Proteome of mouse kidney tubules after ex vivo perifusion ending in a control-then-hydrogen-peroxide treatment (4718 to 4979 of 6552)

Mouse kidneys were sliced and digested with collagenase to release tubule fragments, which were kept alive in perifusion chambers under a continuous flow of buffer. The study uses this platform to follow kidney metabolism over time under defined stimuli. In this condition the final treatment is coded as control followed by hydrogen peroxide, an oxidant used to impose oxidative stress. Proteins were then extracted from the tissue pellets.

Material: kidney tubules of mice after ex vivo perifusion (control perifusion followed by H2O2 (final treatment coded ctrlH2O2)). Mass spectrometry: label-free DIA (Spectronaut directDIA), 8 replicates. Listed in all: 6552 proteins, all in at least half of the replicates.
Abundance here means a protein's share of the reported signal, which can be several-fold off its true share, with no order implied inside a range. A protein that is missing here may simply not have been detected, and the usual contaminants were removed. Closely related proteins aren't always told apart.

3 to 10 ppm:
- Protein AATF (Aatf)
- ATP-binding cassette sub-family C member 6 (Abcc6)
- Active breakpoint cluster region-related protein (Abr)
- Arf-GAP with coiled-coil, ANK repeat and PH domain-containing protein 2 (Acap2)
- Fatty acid CoA ligase Acsl3 (Acsl3)
- Protein argonaute-1 (Ago1)
- Adenylate kinase 9 (Ak9)
- A kinase anchor protein 11 (Akap11)
- AKT-interacting protein (Aktip)
- Dol-P-Glc:Glc(2)Man(9)GlcNAc(2)-PP-Dol alpha-1,2-glucosyltransferase (Alg10b)
- Alpha-ketoglutarate-dependent dioxygenase alkB homolog 3 (Alkbh3)
- Ankyrin-2 (Ank2)
- Ankyrin repeat domain-containing protein 17 (Ankrd17)
- Serine/threonine-protein phosphatase 6 regulatory ankyrin repeat subunit B (Ankrd44)
- Ankyrin repeat and SAM domain-containing protein 3 (Anks3)
- Apolipoprotein C-III (Apoc3)
- Beta-2-glycoprotein 1 (Apoh)
- Apolipoprotein N (Apon)
- RNA helicase aquarius (Aqr)
- ADP-ribosylation factor GTPase-activating protein 1 (Arfgap1)
- Rho guanine nucleotide exchange factor 1 (Arhgef1)
- AT-rich interactive domain-containing protein 1A (Arid1a)
- Protein ARK2N (Ark2n)
- ADP-ribosylation factor-like protein 10 (Arl10)
- Calcium-transporting ATPase type 2C member 1 (Atp2c1)
- Transcriptional regulator ATRX (Atrx)
- Ubiquitin carboxyl-terminal hydrolase BAP1 (Bap1)
- BBSome complex member BBS4 (Bbs4)
- BCAS3 microtubule associated cell migration factor (Bcas3)
- Polycomb complex protein BMI-1 (Bmi1)
- B-TFIID TATA-box binding protein associated factor 1 (Btaf1)
- Bystin (Bysl)
- Calcium/calmodulin-dependent protein kinase type 1 (Camk1)
- Calpain-7 (Capn7)
- Calpastatin (Cast)
- Coiled-coil domain-containing protein 160 (Ccdc160)
- CD99 antigen-like protein 2 (Cd99l2)
- Threonylcarbamoyladenosine tRNA methylthiotransferase (Cdkal1)
- Phosphatidate cytidylyltransferase 2 (Cds2)
- Cell adhesion molecule CEACAM1 (Ceacam1)
- Putative glutathione-specific gamma-glutamylcyclotransferase 2 (Chac2)
- Chromosome alignment-maintaining phosphoprotein 1 (Champ1)
- Small ribosomal subunit protein mS37 (Chchd1)
- DNA helicase (Chd3)
- Chromodomain-helicase-DNA-binding protein 9 (Chd9)
- Choline kinase alpha (Chka)
- Cytosolic iron-sulfur assembly component 2A (Ciao2a)
- H(+)/Cl(-) exchange transporter 7 (Clcn7)
- Chloride channel protein ClC-Ka (Clcnka)
- Cap-specific mRNA (nucleoside-2'-O-)-methyltransferase 1 (Cmtr1)
- Calponin-1 (Cnn1)
- CCR4-NOT transcription complex subunit 10 (Cnot10)
- CCR4-NOT transcription complex subunit 2 (Cnot2)
- CCR4-NOT transcription complex subunit 3 (Cnot3)
- Protein canopy homolog 3 (Cnpy3)
- Cytochrome c oxidase assembly factor 6 homolog (Coa6)
- Conserved oligomeric Golgi complex subunit 2 (Cog2)
- Collagen alpha-6(VI) chain (Col6a6)
- Cytoplasmic tRNA 2-thiolation protein 2 (Ctu2)
- Neuferricin (Cyb5d2)
- Cytochrome b-245 chaperone 1 (Cybc1)
- D-2-hydroxyglutarate dehydrogenase, mitochondrial (D2hgdh)
- UPF0462 protein C4orf33 homolog (D3Ertd751e)
- Disheveled-associated activator of morphogenesis 1 (Daam1)
- DDB1- and CUL4-associated factor 5 (Dcaf5)
- DET1- and DDB1-associated protein 1 (Dda1)
- Epithelial discoidin domain-containing receptor 1 (Ddr1)
- ATP-dependent RNA helicase DDX50 (Ddx50)
- Diacylglycerol kinase zeta (Dgkz)
- Trans-1,2-dihydrobenzene-1,2-diol dehydrogenase (Dhdh)
- Exosome complex exonuclease RRP44 (Dis3)
- Dedicator of cytokinesis protein 4 (Dock4)
- Ribonuclease 3 (Drosha)
- Dystrobrevin beta (Dtnb)
- tRNA-dihydrouridine(47) synthase [NAD(P)(+)]-like (Dus3l)
- Zinc phosphodiesterase ELAC protein 2 (Elac2)
- Alpha-endosulfine (Ensa)
- Exosome complex exonuclease RRP42 (Exosc7)
- Exostosin-like 2 (Extl2)
- Protein FAM32A (Fam32a)
- F-box/WD repeat-containing protein 11 (Fbxw11)
- FHF complex subunit HOOK interacting protein 2A (Fhip2a)
- Plasma alpha-L-fucosidase (Fuca2)
- N-acetylgalactosaminyltransferase 7 (Galnt7)
- Gem-associated protein 5 (Gemin5)
- GRB10-interacting GYF protein 1 (Gigyf1)
- Glutaredoxin-2, mitochondrial (Glrx2)
- Guanine nucleotide-binding protein subunit alpha-12 (Gna12)
- N-acetylglucosamine-1-phosphotransferase subunit gamma (Gnptg)
- Beta-adrenergic receptor kinase 1 (Grk2)
- General transcription factor IIF subunit 2 (Gtf2f2)
- Histone deacetylase 2 (Hdac2)
- HEAT repeat-containing protein 5A (Heatr5a)
- HEAT repeat-containing protein 6 (Heatr6)
- Protein HEXIM1 (Hexim1)
- Hepatocyte nuclear factor 1-beta (Hnf1b)
- Heat shock 70 kDa protein 12B (Hspa12b)
- Intraflagellar transport protein 140 homolog (Ift140)
- Intraflagellar transport protein 172 homolog (Ift172)
- Pre-mRNA-splicing factor ISY1 homolog (Isy1)
- Integrin beta-3 (Itgb3)
- Tyrosine-protein kinase JAK1 (Jak1)
- Lysine-specific histone demethylase 1B (Kdm1b)
- Kinesin-like protein KIF2A (Kif2a)
- Histone-lysine N-methyltransferase 2C (Kmt2c)
- Importin subunit alpha-1 (Kpna2)
- KICSTOR complex protein kaptin (Kptn)
- Lysine-rich coiled-coil protein 1 (Krcc1)
- La-related protein 7 (Larp7)
- Ribosomal biogenesis protein LAS1L (Las1l)
- Protein LSM14 homolog B (Lsm14b)
- E3 ubiquitin-protein ligase listerin (Ltn1)
- Membrane-associated guanylate kinase, WW and PDZ domain-containing protein 1 (Magi1)
- Microtubule-associated protein 1S (Map1s)
- Mitogen-activated protein kinase kinase kinase kinase 5 (Map4k5)
- DNA replication licensing factor MCM5 (Mcm5)
- DNA replication licensing factor MCM6 (Mcm6)
- Mini-chromosome maintenance complex-binding protein (Mcmbp)
- E3 ubiquitin-protein ligase Midline-1 (Mid1)
- Mesoderm induction early response protein 1 (Mier1)
- Ubiquitin carboxyl-terminal hydrolase MINDY-3 (Mindy3)
- Multiple PDZ domain protein (Mpdz)
- Mitochondrial fission regulator 1 (Mtfr1)
- Translation initiation factor IF-3, mitochondrial (Mtif3)
- Methionine synthase (Mtr)
- Mevalonate kinase (Mvk)
- Unconventional myosin-Va (Myo5a)
- N-acetylglucosamine-1-phosphodiester alpha-N-acetylglucosaminidase (Nagpa)
- Nebulin (Neb)
- Nectin-2 (Nectin2)
- Polynucleotide 5'-hydroxyl-kinase NOL9 (Nol9)
- Nuclear receptor subfamily 2 group C member 2 (Nr2c2)
- Glucocorticoid receptor (Nr3c1)
- Nucleoporin NUP188 (Nup188)
- Nuclear pore complex protein Nup214 (Nup214)
- Nucleoporin Nup43 (Nup43)
- Nuclear valosin-containing protein-like (Nvl)
- Prolyl 3-hydroxylase 1 (P3h1)
- Beta-parvin (Parvb)
- Protein polybromo-1 (Pbrm1)
- 3',5'-cyclic-AMP phosphodiesterase 4C (Pde4c)
- Platelet-derived growth factor receptor beta (Pdgfrb)
- All trans-polyprenyl-diphosphate synthase PDSS2 (Pdss2)
- Post-GPI attachment to proteins factor 6 (Pgap6)
- PHD finger protein 14 (Phf14)
- 5-phosphohydroxy-L-lysine phospho-lyase (Phykpl)
- GPI ethanolamine phosphate transferase 2 (Pigg)
- GPI-anchor transamidase (Pigk)
- GPI ethanolamine phosphate transferase 3, catalytic subunit (Pigo)
- GPI-anchor transamidase component PIGT (Pigt)
- PIH1 domain-containing protein 1 (Pih1d1)
- Pleckstrin homology domain-containing family A member 1 (Plekha1)
- DNA-directed RNA polymerases I and III subunit RPAC1 (Polr1c)
- DNA-directed RNA polymerases I, II, and III subunit RPABC3 (Polr2h)
- DNA-directed RNA polymerase, mitochondrial (Polrmt)
- Protein O-linked-mannose beta-1,2-N-acetylglucosaminyltransferase 1 (Pomgnt1)
- Protein O-mannosyl-transferase 2 (Pomt2)
- Ppfia1 protein (Ppfia1)
- Peptidyl-prolyl cis-trans isomerase H (Ppih)
- Periplakin (Ppl)
- Protein phosphatase 1 regulatory subunit 16A (Ppp1r16a)
- Protein phosphatase 1 regulatory subunit 1B (Ppp1r1b)
- Serine/threonine-protein phosphatase 4 regulatory subunit 1 (Ppp4r1)
- Peptidylprolyl isomerase domain and WD repeat-containing protein 1 (Ppwd1)
- Prolyl-tRNA synthetase associated domain-containing protein 1 (Prorsd1)
- Pre-mRNA-processing factor 39 (Prpf39)
- Parathymosin (Ptms)
- Probable peptidyl-tRNA hydrolase (Ptrh1)
- Uncharacterized protein C15orf61 homolog (Q0VG49)
- Uncharacterized protein KIAA0930 homolog (Q3UE31)
- Glutaminyl-peptide cyclotransferase-like protein (Qpctl)
- Ras-related protein Rab-3A (Rab3a)
- Ras-related protein Rab-43 (Rab43)
- CapZ-interacting protein (Rcsd1)
- RalBP1-associated Eps domain-containing protein 2 (Reps2)
- MHC class II regulatory factor RFX1 (Rfx1)
- Ral guanine nucleotide dissociation stimulator-like 3 (Rgl3)
- Ring finger protein 113A1 (Rnf113a1)
- RING finger protein 214 (Rnf214)
- Ribosome production factor 2 homolog (Rpf2)
- Regulatory-associated protein of mTOR (Rptor)
- Ribonucleoside-diphosphate reductase large subunit (Rrm1)
- RUS family member 1 (Rusf1)
- SR-related and CTD-associated factor 8 (Scaf8)
- 45 kDa calcium-binding protein (Sdf4)
- Vesicle transport protein SFT2C (Sft2d3)
- SH2B adapter protein 1 (Sh2b1)
- Endophilin-A1 (Sh3gl2)
- SH3 and multiple ankyrin repeat domains protein 3 (Shank3)
- Paired amphipathic helix protein Sin3a (Sin3a)
- Signal-induced proliferation-associated 1-like protein 3 (Sipa1l3)
- Natural resistance-associated macrophage protein 2 (Slc11a2)
- Mitochondrial glutathione transporter SLC25A39 (Slc25a39)
- Sodium/hydrogen exchanger 8 (Slc9a8)
- Pre-mRNA-splicing factor SLU7 (Slu7)
- Small acidic protein (Smap)
- Small integral membrane protein 24 (Smim24)
- SNARE-associated protein Snapin (Snapin)
- Sortilin (Sort1)
- Cytospin-A (Specc1l)
- Sphingosine kinase 2 (Sphk2)
- Osteopontin (Spp1)
- Sequestosome-1 (Sqstm1)
- SLIT-ROBO Rho GTPase-activating protein 1 (Srgap1)
- RNA polymerase II subunit A C-terminal domain phosphatase SSU72 (Ssu72)
- Signal transducing adapter molecule 1 (Stam)
- Metalloreductase STEAP2 (Steap2)
- Serine/threonine-protein kinase 25 (Stk25)
- Serine/threonine-protein kinase 3 (Stk3)
- Spermatid perinuclear RNA-binding protein (Strbp)
- Syntaxin-binding protein 5 (Stxbp5)
- TAF15 RNA polymerase II, TATA box binding protein (TBP)-associated factor (Taf15)
- Serine/threonine-protein kinase TAO3 (Taok3)
- Tax1-binding protein 1 homolog (Tax1bp1)
- TBC1 domain family member 15 (Tbc1d15)
- Treacle protein (Tcof1)
- Tyrosyl-DNA phosphodiesterase 2 (Tdp2)
- Testis-expressed protein 2 (Tex2)
- Dimethyladenosine transferase 2, mitochondrial (Tfb2m)
- Transcription factor CP2-like protein 1 (Tfcp2l1)
- Transcription factor EB (Tfeb)
- Trans-Golgi network integral membrane protein 1 (Tgoln1)
- T-cell-specific guanine nucleotide triphosphate-binding protein 2 (Tgtp2/Tgtp1)
- THO complex subunit 2 (Thoc2)
- THO complex subunit 3 (Thoc3)
- Transmembrane protein 222 (Tmem222)
- Transmembrane protein 87B (Tmem87b)
- Thioredoxin-related transmembrane protein 4 (Tmx4)
- TOM1-like protein 1 (Tom1l1)
- Torsin-2A (Tor2a)
- Tumor protein D53 (Tpd52l1)
- tRNA (guanine(26)-N(2))-dimethyltransferase (Trmt1)
- tRNA (guanine(37)-N(1))-methyltransferase (Trmt5)
- TSC22 domain family protein 2 (Tsc22d2)
- Alpha-taxilin (Txlna)
- Gamma-taxilin (Txlng)
- Ubiquitin-associated domain-containing protein 1 (Ubac1)
- Ubiquitin-conjugating enzyme E2 G1 (Ube2g1)
- Ubiquitin-protein ligase E3B (Ube3b)
- Ubiquitin conjugation factor E4 B (Ube4b)
- E3 ubiquitin-protein ligase UBR2 (Ubr2)
- E3 ubiquitin-protein ligase UBR3 (Ubr3)
- Ubiquitin carboxyl-terminal hydrolase 12 (Usp12)
- Ubiquitin carboxyl-terminal hydrolase 40 (Usp40)
- Vesicle-associated membrane protein 4 (Vamp4)
- Deubiquitinating protein VCPIP1 (Vcpip1)
- Vacuolar protein sorting-associated protein 37B (Vps37b)
- Vam6/Vps39-like protein (Vps39)
- Serine/threonine-protein kinase VRK3 (Vrk3)
- WD repeat domain phosphoinositide-interacting protein 3 (Wdr45b)
- Protein Wiz (Wiz)
- Xin actin-binding repeat-containing protein 2 (Xirp2)
- DNA repair protein XRCC4 (Xrcc4)
- Y-box-binding protein 2 (Ybx2)
- 3'-5' RNA helicase YTHDC2 (Ythdc2)
- Palmitoyltransferase ZDHHC13 (Zdhhc13)
- E3 ubiquitin-protein ligase ZFP91 (Zfp91)
- Zinc finger FYVE domain-containing protein 1 (Zfyve1)
- Zinc finger MYM-type protein 4 (Zmym4)
- Zinc finger protein 512 (Znf512)
- Zinc-regulated GTPase metalloprotein activator 1 (Zng1)
- Centromere/kinetochore protein zw10 homolog (Zw10)